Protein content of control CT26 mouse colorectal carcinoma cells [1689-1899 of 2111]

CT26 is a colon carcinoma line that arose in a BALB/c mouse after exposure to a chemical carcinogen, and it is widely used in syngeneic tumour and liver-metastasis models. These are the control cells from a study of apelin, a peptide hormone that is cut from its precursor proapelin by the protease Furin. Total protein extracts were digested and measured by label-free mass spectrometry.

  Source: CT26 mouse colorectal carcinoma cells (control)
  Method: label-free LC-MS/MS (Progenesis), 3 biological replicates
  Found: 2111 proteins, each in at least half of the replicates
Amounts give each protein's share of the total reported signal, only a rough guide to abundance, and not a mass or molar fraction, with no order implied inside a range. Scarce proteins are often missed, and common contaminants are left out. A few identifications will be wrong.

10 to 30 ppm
  Aarsd1 [Q3THG9]
  Abcd3 [P55096]
  Abhd14b [Q8VCR7]
  Add1 [Q9QYC0]
  Afdn [Q9QZQ1]
  Akr1b8/Akr1b7 [P45377]
  Ap1g1 [P22892]
  Apoo [Q9DCZ4]
  Arl2 [Q9D0J4]
  As3mt [Q91WU5]
  Asah1 [Q9WV54]
  Atad3a [Q925I1]
  Atp6v1h [Q8BVE3]
  Axl [Q00993]
  Bag2 [Q91YN9]
  Cd9 [P40240]
  Cdk2/Cdk3 [P97377]
  Cenpv [Q9CXS4]
  Chaf1b [Q9D0N7]
  Chmp3 [Q9CQ10]
  Cip2a [Q8BWY9]
  Clasp1 [Q80TV8]
  Clpx [Q9JHS4]
  Cmtr1 [Q9DBC3]
  Cnot9 [Q9JKY0]
  Cntrl [A2AL36]
  Cpox [P36552]
  Cpsf1 [Q9EPU4]
  Cpsf3 [Q9QXK7]
  Creg1 [O88668]
  Crnkl1 [P63154]
  Cul4a [Q3TCH7]
  Ddx20 [Q9JJY4]
  Ddx54 [Q8K4L0]
  Ddx56 [Q9D0R4]
  Dhx29 [Q6PGC1]
  Dhx37 [Q6NZL1]
  Dnajc10 [Q9DC23]
  Dnajc3 [Q91YW3]
  Dtd1 [Q9DD18]
  Dusp3 [Q9D7X3]
  Eefsec [Q9JHW4]
  Efhd2/Efhd1 [Q9D8Y0]
  Eif2b1 [Q99LC8]
  Erap1 [Q9EQH2]
  Erlin1/Erlin2 [Q91X78]
  Esyt1 [Q3U7R1]
  Esyt2 [Q3TZZ7]
  Exosc3 [Q7TQK4]
  Exosc4 [Q921I9]
  Exosc9 [Q9JHI7]
  Fam98b [Q80VD1]
  Farp1 [F8VPU2]
  Fat1 [F2Z4A3]
  Fkbp5 [Q64378]
  Fn1 [P11276]
  Fto [Q8BGW1]
  Gatad2a [Q8CHY6]
  Gbf1 [Q6DFZ1]
  Glg1 [Q61543]
  Glod4 [Q9CPV4]
  Gltp [Q9JL62]
  Gsdme [Q9Z2D3]
  Hint1 [P70349]
  Htra4/Htra2 [A2RT60]
  Ifitm3 [Q9CQW9]
  Ik [Q9Z1M8]
  Ints3 [Q7TPD0]
  Isoc1 [Q91V64]
  Jmjd6 [Q9ERI5]
  Lamc1 [P02468]
  Lsm3 [P62311]
  Lsm7 [Q9CQQ8]
  Luc7l [Q9CYI4]
  Lzic [Q8K3C3]
  Map7d1 [A2AJI0]
  Mark2 [A0A0R4J0B1]
  Mecr [Q9DCS3]
  Mmut [P16332]
  Mre11 [Q61216]
  Mrps34 [Q9JIK9]
  Mrps5 [Q99N87]
  Mrps6 [P58064]
  Myo1e/Myo1f [E9Q634]
  Ndrg3 [Q9QYF9]
  Ndufa12 [Q7TMF3]
  Ndufaf2 [Q59J78]
  Ndufb6 [Q3UIU2]
  Nefm [P08553]
  Nelfb [Q8C4Y3]
  Nemf [Q8CCP0]
  Nfkb2 [Q9WTK5]
  Nisch [Q80TM9]
  Nrbp1 [Q99J45]
  Nup62 [Q63850]
  Nup88 [Q8CEC0]
  Nxn [P97346]
  Ogt [Q8CGY8]
  Parva [Q9EPC1]
  Pdcl3 [Q8BVF2]
  Pelp1 [Q9DBD5]
  Pgrmc2 [Q80UU9]
  Plk1 [Q07832]
  Pnkp [Q9JLV6]
  Pofut1 [Q91ZW2]
  Pola2 [P33611]
  Polr1a [O35134]
  Polr2c [P97760]
  Ppan [Q91YU8]
  Ppp1r8 [Q8R3G1]
  Ppp4r2 [Q0VGB7]
  Prim1 [P20664]
  Prmt3 [Q922H1]
  Prrc1 [Q3UPH1]
  Psmg2 [Q9EST4]
  Ptcd3 [Q14C51]
  Pter [Q60866]
  Ptgs1 [P22437]
  Ptpn1 [P35821]
  Ptpn2 [Q06180]
  Pvr [Q8K094]
  Pwp2 [Q8BU03]
  Rabggtb [P53612]
  Ranbp9 [P69566]
  Rbm17 [Q8JZX4]
  Rfc4 [Q99J62]
  Ric8a/Ric8b [Q3TIR3]
  Rpp30 [O88796]
  Rsf1 [E9PWW9]
  Sap18 [O55128]
  Sgpl1 [Q8R0X7]
  Sh3gl1 [Q62419]
  Shc1 [P98083]
  Skic2 [Q6NZR5]
  Slc25a10 [Q9QZD8]
  Slc2a1 [P17809]
  Smyd5 [Q3TYX3]
  Soat1 [Q61263]
  Sorbs1 [Q62417]
  Spag7 [Q7TNE3]
  Spcs2 [Q9CYN2]
  Specc1 [Q5SXY1]
  Spout1 [Q3UHX9]
  Src/Hck/Lyn/… [P05480]
  Srp54 [P14576]
  Srsf11 [Q3UIX4]
  Surf6 [P70279]
  Tacc3 [Q9JJ11]
  Tbl1x/Tbl1xr1 [Q9QXE7]
  Tmem214 [Q8BM55]
  Tor1b [Q9ER41]
  Trip12 [G5E870]
  Txlna [Q6PAM1]
  Ufc1 [Q9CR09]
  Utp4 [Q8R2N2]
  Vwa5a [Q99KC8]
  Wasl [Q91YD9]
  Zc3h11a [Q6NZF1]

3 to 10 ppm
  Adar [Q99MU3]
  Ap3b1 [Q9Z1T1]
  Ap3d1 [O54774]
  Ap3m1 [Q9JKC8]
  Asph [Q8CBM2]
  Atp6v1g1 [Q9CR51]
  Cit [P49025]
  Clip1 [Q922J3]
  Cul4b [A2A432]
  Cwc22 [Q8C5N3]
  Dcakd [Q8BHC4]
  Dcun1d5 [Q9CXV9]
  Ermp1 [Q3UVK0]
  Fhl2 [O70433]
  Golt1b [Q9CR60]
  Hmbs [P22907]
  Hmox2 [O70252]
  Impact [O55091]
  Ints1 [Q6P4S8]
  Ints14 [Q8R3P6]
  Ints5 [Q8CHT3]
  Kntc1 [Q8C3Y4]
  Lamtor2 [Q9JHS3]
  Mettl1 [Q9Z120]
  Mrpl21 [Q9D1N9]
  Mrps27 [Q8BK72]
  Mrps28 [Q9CY16]
  Naa20 [P61600]
  Ncbp1 [Q3UYV9]
  Ndufs8 [Q8K3J1]
  Nol10 [Q5RJG1]
  Nol11 [Q8BJW5]
  Pakap [O54931]
  Pcyox1l [Q8C7K6]
  Pdhx [Q8BKZ9]
  Pin1 [Q9QUR7]
  Prps1/Ppp1r13b [Q9D7G0]
  Ptpn23 [Q6PB44]
  Pus7 [Q91VU7]
  Uncharacterized protein FLJ45252 homolog (Q6PIU9)
  Rasa1 [E9PYG6]
  Rbfox2/Rbfox1 [Q8BP71]
  Rfc1 [P35601]
  Sbno1/Sbno2 [Q689Z5]
  Sec16a [E9QAT4]
  Sh3glb2 [Q8R3V5]
  Sqor [Q9R112]
  Tamm41 [Q3TUH1]
  Thada [A8C756]
  Ubxn4 [Q8VCH8]
  Ugp2 [Q91ZJ5]
  Vcam1 [P29533]
  Znf326 [O88291]